**Metabolites identified in Kangzhuan brick dark tea (Camellia sinensis)**

Kangzhuan is a compressed brick dark tea from Sichuan, produced by microbial post-fermentation of Camellia sinensis leaves and stems. Tea aged for one year was extracted and profiled by liquid chromatography with tandem mass spectrometry, and compounds were named by matching fragment spectra to spectral libraries.

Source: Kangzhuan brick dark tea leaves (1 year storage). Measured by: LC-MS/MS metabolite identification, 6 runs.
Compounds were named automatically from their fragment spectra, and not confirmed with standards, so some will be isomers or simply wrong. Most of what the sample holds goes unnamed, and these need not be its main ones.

4-Guanidinobutanoic acid: seen in 6 of 6 runs; Gallic acid: seen in 6 of 6 runs; Glutamic acid: seen in 6 of 6 runs; Glycerophosphocholine: seen in 6 of 6 runs; Quinic acid: seen in 6 of 6 runs; Arginine: seen in 4 of 6 runs; Dihydroactinidiolide: seen in 4 of 6 runs; Guanine: seen in 4 of 6 runs; Loliolide: seen in 3 of 6 runs; N-Acetylglutamic acid: seen in 3 of 6 runs; Thymine: seen in 2 of 6 runs; Tryptophan: seen in 2 of 6 runs.

Gallic acid, quinic acid, glutamic acid, glycerophosphocholine and 4-guanidinobutanoic acid were matched in every run. The carotenoid-derived volatiles dihydroactinidiolide and loliolide were also identified, as were the nucleobases guanine and thymine. Spectral library matching captures only a narrow slice of the tea's chemistry.